**CXE2 – Probable carboxylesterase 2, Arabidopsis thaliana**

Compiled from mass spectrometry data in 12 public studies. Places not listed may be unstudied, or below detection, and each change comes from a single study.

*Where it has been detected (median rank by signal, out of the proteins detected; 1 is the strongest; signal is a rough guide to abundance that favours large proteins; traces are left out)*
• root: no. 2000 of 5700 (6 studies, 1400 to 3000)
• seedling: no. 2600 of 6000 (4 studies, 1000 to 4200)

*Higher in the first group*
• nitrogen starvation vs control with nitrogen, in Arabidopsis thaliana Col-0 plants: 3-fold (n=4)
• carbon starvation vs control with carbon, in atg5 knockout, in Arabidopsis thaliana plants: 2-fold (n=4)
• nitrogen starvation vs control with nitrogen, in atg5 knockout, in Arabidopsis thaliana plants: 2.6-fold (n=4)
• carbon starvation vs control with carbon, in atg7 knockout, in Arabidopsis thaliana plants: 1.5-fold (n=4); this study has 3 more such comparisons

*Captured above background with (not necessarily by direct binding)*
• CASP1-TurboID vs plasma membrane TurboID (SYP122), in streptavidin pull-downs from roots of Arabidopsis thaliana seedlings fed biotin: 6.9-fold (n=3)